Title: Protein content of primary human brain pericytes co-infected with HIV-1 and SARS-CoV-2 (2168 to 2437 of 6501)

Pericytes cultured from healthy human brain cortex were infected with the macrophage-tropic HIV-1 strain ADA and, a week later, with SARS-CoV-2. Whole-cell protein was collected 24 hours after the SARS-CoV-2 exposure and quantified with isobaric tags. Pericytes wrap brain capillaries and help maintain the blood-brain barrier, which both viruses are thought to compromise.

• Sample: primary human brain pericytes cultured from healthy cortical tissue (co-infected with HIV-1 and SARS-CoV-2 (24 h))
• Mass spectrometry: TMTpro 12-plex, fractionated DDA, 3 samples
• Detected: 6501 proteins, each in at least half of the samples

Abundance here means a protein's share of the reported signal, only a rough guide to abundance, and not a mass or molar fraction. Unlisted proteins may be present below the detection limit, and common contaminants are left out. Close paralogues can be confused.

• Ras-related protein Rab-32 (RAB32); 77 ppm
• Estradiol 17-beta-dehydrogenase 11 (HSD17B11); 77 ppm
• Thyroid receptor-interacting protein 6 (TRIP6); 77 ppm
• THO complex subunit 3 (THOC3); 77 ppm
• Fructose-bisphosphate aldolase C (ALDOC); 77 ppm
• 5'-nucleotidase domain-containing protein 2 (NT5DC2); 77 ppm
• Protein bicaudal D homolog 2 (BICD2); 76 ppm
• Pyruvate dehydrogenase phosphatase regulatory subunit, mitochondrial (PDPR); 76 ppm
• C-terminal-binding protein 1 (CTBP1); 76 ppm
• Small ribosomal subunit protein uS2m (MRPS2); 76 ppm
• Adenylosuccinate lyase (ADSL); 76 ppm
• Sphingosine-1-phosphate lyase 1 (SGPL1); 76 ppm
• Translocating chain-associated membrane protein 1 (TRAM1); 76 ppm
• Interleukin-18 (IL18); 76 ppm
• Protein NDRG3 (NDRG3); 76 ppm
• 5'-nucleotidase domain-containing protein 1 (NT5DC1); 76 ppm
• Rho guanine nucleotide exchange factor 2 (ARHGEF2); 76 ppm
• Putative hydrolase DDAH2 (DDAH2); 76 ppm
• Pleckstrin homology domain-containing family A member 5 (PLEKHA5); 76 ppm
• SPATS2-like protein (SPATS2L); 76 ppm
• Toll-interacting protein (TOLLIP); 76 ppm
• WASH complex subunit 4 (WASHC4); 76 ppm
• Mitogen-activated protein kinase kinase kinase kinase 4 (MAP4K4); 76 ppm
• Hyaluronan mediated motility receptor (HMMR); 76 ppm
• Retinol dehydrogenase 14 (RDH14); 75 ppm
• Mitochondrial import inner membrane translocase subunit TIM50 (TIMM50); 75 ppm
• Fibronectin type-III domain-containing protein 3A (FNDC3A); 75 ppm
• Protein PALS2 (PALS2); 75 ppm
• Nucleolar complex protein 2 homolog (NOC2L); 75 ppm
• DnaJ homolog subfamily C member 2 (DNAJC2); 75 ppm
• Tyrosine-protein kinase BAZ1B (BAZ1B); 75 ppm
• Brain acid soluble protein 1 (BASP1); 75 ppm
• DnaJ homolog subfamily C member 1 (DNAJC1); 75 ppm
• Nucleolysin TIAR (TIAL1); 75 ppm
• Remodeling and spacing factor 1 (RSF1); 75 ppm
• EH domain-containing protein 4 (EHD4); 75 ppm
• Progranulin (GRN); 75 ppm
• Metallothionein-2 (MT2A); 74 ppm
• Dehydrogenase/reductase SDR family member 6 (BDH2); 74 ppm
• Deoxynucleotidyltransferase terminal-interacting protein 2 (DNTTIP2); 74 ppm
• Dynein light chain roadblock-type 1 (DYNLRB1); 74 ppm
• Adaptin ear-binding coat-associated protein 2 (NECAP2); 74 ppm
• V-type proton ATPase subunit H (ATP6V1H); 74 ppm
• Triple QxxK/R motif-containing protein (TRIQK); 74 ppm
• Acyl-protein thioesterase 1 (LYPLA1); 74 ppm
• ATP-dependent RNA helicase DHX29 (DHX29); 74 ppm
• Zinc transporter SLC39A7 (SLC39A7); 74 ppm
• Small ribosomal subunit protein bS16m (MRPS16); 74 ppm
• Actin-related protein 10 (ACTR10); 73 ppm
• Splicing factor, arginine/serine-rich 19 (SCAF1); 73 ppm
• Transcription and mRNA export factor ENY2 (ENY2); 73 ppm
• Protein MIX23 (MIX23); 73 ppm
• Testican-1 (SPOCK1); 73 ppm
• Large ribosomal subunit protein mL64 (GADD45GIP1); 73 ppm
• Transcription elongation factor A protein-like 4 (TCEAL4); 73 ppm
• Putative HLA class I histocompatibility antigen, alpha chain H (HLA-H); 73 ppm
• Exportin-7 (XPO7); 73 ppm
• Patatin-like phospholipase domain-containing protein 6 (PNPLA6); 73 ppm
• Protein kinase C delta type (PRKCD); 73 ppm
• Transducin beta-like protein 3 (TBL3); 73 ppm
• Dynein light chain 2, cytoplasmic (DYNLL2); 73 ppm
• NADH dehydrogenase [ubiquinone] 1 beta subcomplex subunit 11, mitochondrial (NDUFB11); 73 ppm
• Rho GTPase-activating protein 35 (ARHGAP35); 73 ppm
• Endoplasmic reticulum junction formation protein lunapark (LNPK); 72 ppm
• Protein O-glucosyltransferase 1 (POGLUT1); 72 ppm
• Arylsulfatase A (ARSA); 72 ppm
• Regulation of nuclear pre-mRNA domain-containing protein 2 (RPRD2); 72 ppm
• Large ribosomal subunit protein mL48 (MRPL48); 72 ppm
• Palmitoyl-protein thioesterase ABHD10, mitochondrial (ABHD10); 72 ppm
• WD repeat-containing protein 5 (WDR5); 72 ppm
• Zinc transporter ZIP11 (SLC39A11); 72 ppm
• Nitric oxide synthase-interacting protein (NOSIP); 72 ppm
• Interferon-induced protein with tetratricopeptide repeats 2 (IFIT2); 72 ppm
• Peroxisomal acyl-coenzyme A oxidase 3 (ACOX3); 72 ppm
• Casein kinase II subunit beta (CSNK2B); 72 ppm
• Transmembrane 9 superfamily member 4 (TM9SF4); 72 ppm
• Nuclear pore glycoprotein p62 (NUP62); 72 ppm
• Pseudouridylate synthase 1 homolog (PUS1); 72 ppm
• Rab11 family-interacting protein 5 (RAB11FIP5); 72 ppm
• F-actin-capping protein subunit alpha-2 (CAPZA2); 72 ppm
• Cadherin-11 (CDH11); 72 ppm
• Peptidyl-prolyl cis-trans isomerase NIMA-interacting 4 (PIN4); 72 ppm
• Serine/threonine-protein phosphatase 6 catalytic subunit (PPP6C); 71 ppm
• Superkiller complex protein 2 (SKIC2); 71 ppm
• Collagen alpha-2(IV) chain (COL4A2); 71 ppm
• Synaptobrevin homolog YKT6 (YKT6); 71 ppm
• N-acetyl-D-glucosamine kinase (NAGK); 71 ppm
• Ceramide synthase 2 (CERS2); 71 ppm
• Nicotinate phosphoribosyltransferase (NAPRT); 71 ppm
• Plakophilin-2 (PKP2); 71 ppm
• Small ribosomal subunit protein mS34 (MRPS34); 71 ppm
• Gamma-glutamylcyclotransferase (GGCT); 71 ppm
• Ras-related protein Ral-A (RALA); 71 ppm
• Synaptopodin (SYNPO); 71 ppm
• Ras-related protein Rab-6A (RAB6A); 70 ppm
• Leucine zipper transcription factor-like protein 1 (LZTFL1); 70 ppm
• Purine nucleoside phosphorylase (PNP); 70 ppm
• ATPase family AAA domain-containing protein 3A (ATAD3A); 70 ppm
• Cysteine desulfurase (NFS1); 70 ppm
• Monofunctional C1-tetrahydrofolate synthase, mitochondrial (MTHFD1L); 70 ppm
• Short/branched chain specific acyl-CoA dehydrogenase, mitochondrial (ACADSB); 70 ppm
• FAST kinase domain-containing protein 4 (TBRG4); 70 ppm
• Guanine nucleotide-binding protein G(i) subunit alpha-3 (GNAI3); 70 ppm
• Exosome complex exonuclease RRP44 (DIS3); 70 ppm
• Protein LZIC (LZIC); 70 ppm
• MYG1 exonuclease (MYG1); 70 ppm
• Periodic tryptophan protein 2 homolog (PWP2); 70 ppm
• Insulin-like growth factor-binding protein 7 (IGFBP7); 70 ppm
• Y-box-binding protein 3 (YBX3); 70 ppm
• Vascular cell adhesion protein 1 (VCAM1); 70 ppm
• Membrane-bound acylglycerophosphatidylinositol O-acyltransferase MBOAT7 (MBOAT7); 70 ppm
• Pre-mRNA-splicing factor SPF27 (BCAS2); 70 ppm
• MYND-type zinc finger-containing chromatin reader ZMYND8 (ZMYND8); 70 ppm
• Dynamin-binding protein (DNMBP); 70 ppm
• Mitogen-activated protein kinase 14 (MAPK14); 70 ppm
• DnaJ homolog subfamily B member 6 (DNAJB6); 70 ppm
• Beta-hexosaminidase subunit alpha (HEXA); 70 ppm
• Eukaryotic translation initiation factor 6 (EIF6); 69 ppm
• Zinc finger CCCH domain-containing protein 13 (ZC3H13); 69 ppm
• Hydroxyacylglutathione hydrolase, mitochondrial (HAGH); 69 ppm
• Integrin alpha-4 (ITGA4); 69 ppm
• Bifunctional coenzyme A synthase (COASY); 69 ppm
• Cullin-2 (CUL2); 69 ppm
• Ubiquitin carboxyl-terminal hydrolase 47 (USP47); 69 ppm
• Rabankyrin-5 (ANKFY1); 69 ppm
• Large ribosomal subunit protein mL65 (MRPS30); 69 ppm
• RNA-binding protein 15 (RBM15); 69 ppm
• Thiosulfate sulfurtransferase (TST); 69 ppm
• UBX domain-containing protein 4 (UBXN4); 69 ppm
• Delta(24)-sterol reductase (DHCR24); 69 ppm
• Small ribosomal subunit protein mS25 (MRPS25); 69 ppm
• Chitobiosyldiphosphodolichol beta-mannosyltransferase (ALG1); 69 ppm
• Engulfment and cell motility protein 2 (ELMO2); 69 ppm
• Disintegrin and metalloproteinase domain-containing protein 17 (ADAM17); 69 ppm
• Nucleoporin SEH1 (SEH1L); 69 ppm
• Calcium uniporter protein, mitochondrial (MCU); 69 ppm
• Carbonyl reductase [NADPH] 3 (CBR3); 69 ppm
• N-acetylgalactosaminyltransferase 7 (GALNT7); 69 ppm
• Dynein axonemal heavy chain 9 (DNAH9); 69 ppm
• Mitogen-activated protein kinase 3 (MAPK3); 69 ppm
• Transmembrane emp24 domain-containing protein 4 (TMED4); 69 ppm
• Glutamine synthetase (GLUL); 68 ppm
• Protein disulfide isomerase CRELD2 (CRELD2); 68 ppm
• Peroxisomal membrane protein 11B (PEX11B); 68 ppm
• Forkhead box protein K1 (FOXK1); 68 ppm
• Signal transducing adapter molecule 1 (STAM); 68 ppm
• Gamma-tubulin complex component 2 (TUBGCP2); 68 ppm
• Glycerol-3-phosphate phosphatase (PGP); 68 ppm
• UDP-N-acetylglucosamine--peptide N-acetylglucosaminyltransferase 110 kDa subunit (OGT); 68 ppm
• Tumor necrosis factor receptor superfamily member 6 (FAS); 68 ppm
• Ubiquitin-fold modifier-conjugating enzyme 1 (UFC1); 68 ppm
• NADH dehydrogenase [ubiquinone] 1 beta subcomplex subunit 5, mitochondrial (NDUFB5); 68 ppm
• Probable E3 ubiquitin-protein ligase HERC4 (HERC4); 68 ppm
• Aldo-keto reductase family 1 member C1 (AKR1C1); 68 ppm
• A-kinase anchor protein 13 (AKAP13); 68 ppm
• Large ribosomal subunit protein uL2m (MRPL2); 68 ppm
• Proline-, glutamic acid- and leucine-rich protein 1 (PELP1); 68 ppm
• Serine/threonine-protein kinase 24 (STK24); 68 ppm
• Girdin (CCDC88A); 68 ppm
• THO complex subunit 2 (THOC2); 68 ppm
• Deaminated glutathione amidase (NIT1); 68 ppm
• GPI-anchor transamidase component PIGT (PIGT); 68 ppm
• Echinoderm microtubule-associated protein-like 3 (EML3); 68 ppm
• Lipase maturation factor 2 (LMF2); 68 ppm
• Protein ITPRID2 (ITPRID2); 68 ppm
• Pyridoxal-dependent decarboxylase domain-containing protein 1 (PDXDC1); 68 ppm
• Heat shock 70 kDa protein 14 (HSPA14); 68 ppm
• RNA-binding protein 8A (RBM8A); 68 ppm
• Negative elongation factor B (NELFB); 68 ppm
• Alpha-ketoglutarate-dependent dioxygenase FTO (FTO); 68 ppm
• Lethal(2) giant larvae protein homolog 1 (LLGL1); 68 ppm
• Protein NipSnap homolog 1 (NIPSNAP1); 67 ppm
• Golgi phosphoprotein 3 (GOLPH3); 67 ppm
• Paired amphipathic helix protein Sin3a (SIN3A); 67 ppm
• Translation initiation factor eIF2B subunit delta (EIF2B4); 67 ppm
• Formin-binding protein 1-like (FNBP1L); 67 ppm
• Transmembrane protein 230 (TMEM230); 67 ppm
• Cap-specific mRNA (nucleoside-2'-O-)-methyltransferase 1 (CMTR1); 67 ppm
• Large ribosomal subunit protein mL49 (MRPL49); 67 ppm
• V-type proton ATPase subunit F (ATP6V1F); 67 ppm
• Transcriptional coactivator YAP1 (YAP1); 67 ppm
• 2'-5'-oligoadenylate synthase-like protein (OASL); 67 ppm
• 2',5'-phosphodiesterase 12 (PDE12); 67 ppm
• Peroxisomal membrane protein PEX14 (PEX14); 67 ppm
• Protein MON2 homolog (MON2); 67 ppm
• WD repeat-containing protein 36 (WDR36); 67 ppm
• Protein AATF (AATF); 67 ppm
• DnaJ homolog subfamily B member 12 (DNAJB12); 67 ppm
• Helicase MOV-10 (MOV10); 67 ppm
• Cytoplasmic dynein 1 light intermediate chain 2 (DYNC1LI2); 67 ppm
• G-patch domain and KOW motifs-containing protein (GPKOW); 66 ppm
• Small nuclear ribonucleoprotein G (SNRPG); 66 ppm
• Integrin-linked kinase-associated serine/threonine phosphatase 2C (ILKAP); 66 ppm
• Collagen alpha-1(VIII) chain (COL8A1); 66 ppm
• Ras-related protein Ral-B (RALB); 66 ppm
• SLIT-ROBO Rho GTPase-activating protein 2 (SRGAP2); 66 ppm
• SH3 domain-containing kinase-binding protein 1 (SH3KBP1); 66 ppm
• Triokinase/FMN cyclase (TKFC); 66 ppm
• All-trans-retinol 13,14-reductase (RETSAT); 66 ppm
• Rho guanine nucleotide exchange factor 7 (ARHGEF7); 66 ppm
• Propionyl-CoA carboxylase beta chain, mitochondrial (PCCB); 66 ppm
• Myristoylated alanine-rich C-kinase substrate (MARCKS); 66 ppm
• Semaphorin-3C (SEMA3C); 66 ppm
• Dipeptidyl peptidase 9 (DPP9); 66 ppm
• RalBP1-associated Eps domain-containing protein 1 (REPS1); 66 ppm
• Small nuclear ribonucleoprotein Sm D1 (SNRPD1); 66 ppm
• Tumor necrosis factor alpha-induced protein 2 (TNFAIP2); 66 ppm
• Ras-related protein Rab-8A (RAB8A); 65 ppm
• Vesicle transport through interaction with t-SNAREs homolog 1B (VTI1B); 65 ppm
• Rho GTPase-activating protein 29 (ARHGAP29); 65 ppm
• Pirin (PIR); 65 ppm
• Fibronectin type III domain-containing protein 3B (FNDC3B); 65 ppm
• Corrinoid adenosyltransferase MMAB (MMAB); 65 ppm
• Large ribosomal subunit protein bL12m (MRPL12); 65 ppm
• (E3-independent) E2 ubiquitin-conjugating enzyme (UBE2O); 65 ppm
• Golgi SNAP receptor complex member 1 (GOSR1); 65 ppm
• Vacuolar protein sorting-associated protein 18 homolog (VPS18); 65 ppm
• Vacuolar protein sorting-associated protein 28 homolog (VPS28); 65 ppm
• Ubiquitin carboxyl-terminal hydrolase 10 (USP10); 65 ppm
• Membrane cofactor protein (CD46); 65 ppm
• Mitochondrial transcription rescue factor 1 (MTRES1); 65 ppm
• SAP30-binding protein (SAP30BP); 65 ppm
• 1-acyl-sn-glycerol-3-phosphate acyltransferase gamma (AGPAT3); 65 ppm
• Exocyst complex component 3 (EXOC3); 65 ppm
• Cytochrome c oxidase assembly factor 3 homolog, mitochondrial (COA3); 65 ppm
• Leucine-rich repeat flightless-interacting protein 2 (LRRFIP2); 65 ppm
• Ribonucleoside-diphosphate reductase subunit M2 (RRM2); 65 ppm
• Target of Myb1 membrane trafficking protein (TOM1); 64 ppm
• COP9 signalosome complex subunit 7a (COPS7A); 64 ppm
• CD9 antigen (CD9); 64 ppm
• Phosphatidylinositol transfer protein alpha isoform (PITPNA); 64 ppm
• Interferon-induced 35 kDa protein (IFI35); 64 ppm
• Exocyst complex component 8 (EXOC8); 64 ppm
• BRCA1-A complex subunit RAP80 (UIMC1); 64 ppm
• NAD kinase 2, mitochondrial (NADK2); 64 ppm
• Striatin (STRN); 64 ppm
• Exportin-T (XPOT); 64 ppm
• Glycerol-3-phosphate dehydrogenase 1-like protein (GPD1L); 64 ppm
• Dual specificity protein phosphatase 23 (DUSP23); 64 ppm
• General transcription factor 3C polypeptide 1 (GTF3C1); 64 ppm
• Negative elongation factor C/D (NELFCD); 64 ppm
• Sorting nexin-27 (SNX27); 64 ppm
• Glutamate-rich WD repeat-containing protein 1 (GRWD1); 64 ppm
• Large ribosomal subunit protein uL24m (MRPL24); 64 ppm
• Amidophosphoribosyltransferase (PPAT); 64 ppm
• Nuclear pore complex protein Nup88 (NUP88); 64 ppm
• Phosphatidylinositol 3-kinase regulatory subunit alpha (PIK3R1); 64 ppm
• Mitochondrial import receptor subunit TOM7 homolog (TOMM7); 64 ppm
• Ubiquitin-like protein 5 (UBL5); 64 ppm
• UDP-glucose 4-epimerase (GALE); 63 ppm
• GDP-fucose protein O-fucosyltransferase 2 (POFUT2); 63 ppm
• ARF GTPase-activating protein GIT1 (GIT1); 63 ppm
• Interferon-induced protein 44-like (IFI44L); 63 ppm
• Inosine triphosphate pyrophosphatase (ITPA); 63 ppm
• ATP-dependent Clp protease proteolytic subunit, mitochondrial (CLPP); 63 ppm
• Histone H2AX (H2AX); 63 ppm
• Translation initiation factor eIF2B subunit gamma (EIF2B3); 63 ppm
• Periphilin-1 (PPHLN1); 63 ppm
• GDP-L-fucose synthase (GFUS); 63 ppm
• Protein transport protein Sec24B (SEC24B); 63 ppm
• RNA-binding protein 28 (RBM28); 63 ppm
• Mitochondrial inner membrane protein OXA1L (OXA1L); 63 ppm
• Protein O-mannosyl-transferase TMTC3 (TMTC3); 63 ppm
• Neurogenic locus notch homolog protein 2 (NOTCH2); 63 ppm
• Secretory carrier-associated membrane protein 4 (SCAMP4); 63 ppm
• ATP-binding cassette sub-family F member 3 (ABCF3); 63 ppm
• Cyclin-dependent kinase 1 (CDK1); 63 ppm
• Small ubiquitin-related modifier 2 (SUMO2); 63 ppm
• Slit homolog 3 protein (SLIT3); 63 ppm
• Lariat debranching enzyme (DBR1); 62 ppm